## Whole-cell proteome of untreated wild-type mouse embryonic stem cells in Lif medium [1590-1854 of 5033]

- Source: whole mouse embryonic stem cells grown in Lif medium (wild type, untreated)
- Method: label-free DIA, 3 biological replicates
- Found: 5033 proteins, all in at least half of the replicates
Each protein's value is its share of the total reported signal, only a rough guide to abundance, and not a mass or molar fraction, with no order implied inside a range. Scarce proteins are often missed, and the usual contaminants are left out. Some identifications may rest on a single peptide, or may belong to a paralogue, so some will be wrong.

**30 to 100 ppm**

| Gene | Accession |
| --- | --- |
| 5031439G07Rik | B1APX2 |
| Abi1 | Q8CBW3 |
| Adpgk | Q8VDL4 |
| Adsl | P54822 |
| Afdn | Q9QZQ1 |
| Agfg1 | Q8K2K6 |
| Aimp1 | P31230 |
| Aimp2 | Q8R010 |
| Aldh16a1 | Q571I9 |
| Aldh18a1 | Q9Z110 |
| Aldh1a7 | O35945 |
| Aldh6a1 | Q9EQ20 |
| Alkbh5 | Q3TSG4 |
| Ap1g1 | P22892 |
| Ap2b1 | Q9DBG3 |
| Arf6 | P62331 |
| Arl2 | Q9D0J4 |
| Arl6ip5 | Q8R5J9 |
| Ascc2 | Q91WR3 |
| Asrgl1 | Q8C0M9 |
| Atad1 | Q9D5T0 |
| Atox1 | O08997 |
| Atp5mg | Q9CPQ8 |
| Atp5mj | P56379 |
| Atrx | Q61687 |
| Aurkb | O70126 |
| Bccip | Q9CWI3 |
| Bckdhb | Q6P3A8 |
| Birc6 | O88738 |
| Bop1 | P97452 |
| Cab39 | Q06138 |
| Capn1 | O35350 |
| Cat | P24270 |
| Cc2d1b | Q8BRN9 |
| Ccar1 | Q8CH18 |
| Ccdc124 | Q9D8X2 |
| Cd2bp2 | Q9CWK3 |
| Cdk4 | P30285 |
| Cep55 | Q8BT07 |
| Champ1 | Q8K327 |
| Chka | O54804 |
| Chlsn | A0A0G2JEY4 |
| Chmp7 | Q8R1T1 |
| Cmpk1 | Q9DBP5 |
| Cnot9 | Q9JKY0 |
| Cnpy2 | Q9QXT0 |
| Copg2 | Q9QXK3 |
| Cps1 | Q8C196 |
| Cpsf4 | Q8BQZ5 |
| Cpsf7 | Q8BTV2 |
| Crkl | P47941 |
| Cstf1 | Q99LC2 |
| Ctnnb1 | Q02248 |
| Ctr9 | Q62018 |
| Cyc1 | Q9D0M3 |
| Cyp51a1 | Q8K0C4 |
| Czib | Q8BHG2 |
| Dap3 | Q9ER88 |
| Dctpp1 | Q9QY93 |
| Dhrs7b | Q99J47 |
| Dhx37 | Q6NZL1 |
| Dido1 | Q8C9B9 |
| Dld | O08749 |
| Dnaja3 | Q99M87 |
| Dnajb1 | Q9QYJ3 |
| Dnm2 | P39054 |
| Dnpep | Q9Z2W0 |
| Dock1 | Q8BUR4 |
| Dppa2 | Q9CWH0 |
| Dpysl3 | Q62188 |
| Dtd1 | Q9DD18 |
| Eif2b3 | B1AUN2 |
| Emd | O08579 |
| Ercc6l | Q8BHK9 |
| Exosc10 | P56960 |
| Exosc9 | Q9JHI7 |
| Faf2 | Q3TDN2 |
| Fam169a | Q5XG69 |
| Fermt2 | Q8CIB5 |
| Fhl1 | P97447 |
| Fip1l1 | Q9D824 |
| Fkbp9 | Q9Z247 |
| Fundc2 | Q9D6K8 |
| Gabpa | Q00422 |
| Galnt2 | Q6PB93 |
| Gipc1 | Q9Z0G0 |
| Gna13 | P27601 |
| Gnai3 | Q9DC51 |
| Gnas | P63094 |
| Gnl2 | Q99LH1 |
| Golga4 | Q91VW5 |
| Golgb1 | E9PVZ8 |
| Gstm1 | P10649 |
| Gtf2b | P62915 |
| Gtf2f2 | Q8R0A0 |
| Hars2 | Q99KK9 |
| Hdac2 | P70288 |
| Heatr3 | Q8BQM4 |
| Hgh1 | Q8C3I8 |
| Hltf | Q6PCN7 |
| Hmces | Q8R1M0 |
| Hnrnph3 | D3YWT1 |
| Hnrnpul1 | Q8VDM6 |
| Hspa14 | Q99M31 |
| Impdh1 | P50096 |
| Itpk1 | Q8BYN3 |
| Jakmip2 | D3YXK0 |
| Kat7 | Q5SVQ0 |
| Kdm4c | Q8VCD7 |
| Kdm5b | Q80Y84 |
| Kif20b | Q80WE4 |
| Kin | Q8K339 |
| Kntc1 | Q8C3Y4 |
| Lancl1 | O89112 |
| Larp4b | Q6A0A2 |
| Luc7l3 | Q5SUF2 |
| Macroh2a1 | Q9QZQ8 |
| Mad1l1 | Q9WTX8 |
| Manf | Q9CXI5 |
| Map2 | P20357 |
| Mark2 | Q05512 |
| Mcm3ap | Q9WUU9 |
| Me2 | Q99KE1 |
| Mmtag2 | Q99LX5 |
| Mob4 | Q6PEB6 |
| Morf4l2 | Q9R0Q4 |
| Mrpl13 | Q9D1P0 |
| Mrps10 | Q80ZK0 |
| Mrps15 | Q9DC71 |
| Mt-Cyb | P00158 |
| Mta1 | Q8K4B0 |
| Mtf2 | Q02395 |
| Mthfr | Q9WU20 |
| Mvp | Q9EQK5 |
| Myadm | O35682 |
| Naa20 | P61600 |
| Naa35 | Q6PHQ8 |
| Ncapd2 | Q8K2Z4 |
| Ncapg | E9PWG6 |
| Ncstn | P57716 |
| Ndc1 | Q8VCB1 |
| Ndrg2 | Q9QYG0 |
| Ndufa9 | Q9DC69 |
| Ndufb8 | Q9D6J5 |
| Ndufs7 | Q9DC70 |
| Ndufs8 | Q8K3J1 |
| Nisch | Q80TM9 |
| Nit2 | Q9JHW2 |
| Nol9 | Q3TZX8 |
| Npl | Q9DCJ9 |
| Nudt3 | Q9JI46 |
| Nup188 | Q6ZQH8 |
| Nup35 | Q8R4R6 |
| Oga | Q9EQQ9 |
| Oxsr1 | Q6P9R2 |
| Palm3 | A2TJV2 |
| Park7 | Q99LX0 |
| Pc | Q05920 |
| Pcyt1a | P49586 |
| Pdcl3 | Q8BVF2 |
| Pdk1 | Q8BFP9 |
| Pdk3 | Q922H2 |
| Pgam5 | Q8BX10 |
| Pin4 | Q9CWW6 |
| Pitpnb | P53811 |
| Pitrm1 | Q8K411 |
| Plcg2 | Q8CIH5 |
| Plekha7 | Q3UIL6 |
| Plrg1 | Q922V4 |
| Pno1 | Q9CPS7 |
| Pnpla6 | Q3TRM4 |
| Pold3 | Q9EQ28 |
| Poldip2 | Q91VA6 |
| Polr1a | O35134 |
| Polr2a | P08775 |
| Polr3d | Q91WD1 |
| Pom121 | Q8K3Z9 |
| Ppie | Q9QZH3 |
| Ppp2r5d | Q7TNL5 |
| Ppp4c | P97470 |
| Prkar1a | Q9DBC7 |
| Prmt7 | Q922X9 |
| Psma2 | P49722 |
| Psmb10 | O35955 |
| Psmd4 | O35226 |
| Ptcd3 | Q14C51 |
| Ptms | Q9D0J8 |
| Ptpn23 | Q6PB44 |
| Pum3 | Q8BKS9 |
| Pura | P42669 |
| Pwp1 | Q99LL5 |
| Pwp2 | Q8BU03 |
| Qki | Q9QYS9 |
| Rab4a | P56371 |
| Rabif | Q91X96 |
| Rae1 | Q8C570 |
| Ranbp3 | Q9CT10 |
| Raver1 | Q9CW46 |
| Rbmxl2 | Q9DAE2 |
| Riok1 | Q922Q2 |
| Riok3 | Q9DBU3 |
| Rnf114 | Q9ET26 |
| Rnps1 | Q99M28 |
| Rplp1 | P47955 |
| Rps26 | P62855 |
| RtcA | Q9D7H3 |
| RTRAF | Q9CQE8 |
| Samhd1 | Q60710 |
| Scamp2 | Q9ERN0 |
| Scyl1 | Q9EQC5 |
| Sec62 | Q8BU14 |
| Septin2 | P42208 |
| Serpinb6 | Q60854 |
| Sinhcaf | Q8C8M1 |
| Skt | A2AQ25 |
| Slc16a1 | P53986 |
| Slc25a13 | Q9QXX4 |
| Slc35f2 | Q7TML3 |
| Slirp | Q9D8T7 |
| Smap1 | Q91VZ6 |
| Snap23 | O09044 |
| Snap47 | Q8R570 |
| Snrpd1 | P62315 |
| Snx27 | Q3UHD6 |
| Sod2 | P09671 |
| Srprb | P47758 |
| Stx8 | O88983 |
| Supt4h1a/Supt4h1b | P63271 |
| Syngr1 | O55100 |
| Synj1 | Q8CHC4 |
| Tarbp2 | P97473 |
| Tasor | Q69ZR9 |
| Tbc1d13 | Q8R3D1 |
| Tfip11 | Q9ERA6 |
| Thada | A8C756 |
| Thoc6 | Q5U4D9 |
| Tjp1 | P39447 |
| Tk1 | P04184 |
| Tmem214 | Q8BM55 |
| Toe1 | Q9D2E2 |
| Tomm70 | Q9CZW5 |
| Tp53bp1 | P70399 |
| Tpd52 | Q62393 |
| Tpm2 | P58774 |
| Trav2 | Q5R1I9 |
| Trh | Q62361 |
| Trim24 | Q64127 |
| Trip10 | Q8CJ53 |
| Tsfm | Q9CZR8 |
| Ube2e1/Ube2e3/Ube2e2 | P52482 |
| Ube2r2 | Q6ZWZ2 |
| Urb2 | E9Q7L1 |
| Usp22 | Q5DU02 |
| Usp39 | Q3TIX9 |
| Usp47 | Q8BY87 |
| Utp18 | Q5SSI6 |
| Utp23 | Q9CX11 |
| Wdr73 | Q9CWR1 |
| Wipf2 | Q6PEV3 |
| Wipi2 | Q80W47 |
| Wnk1 | P83741 |
| Ylpm1 | Q9R0I7 |
| Znf428 | Q8C1M2 |
| Znf593 | Q9DB42 |
| Zscan10 | Q3URR7 |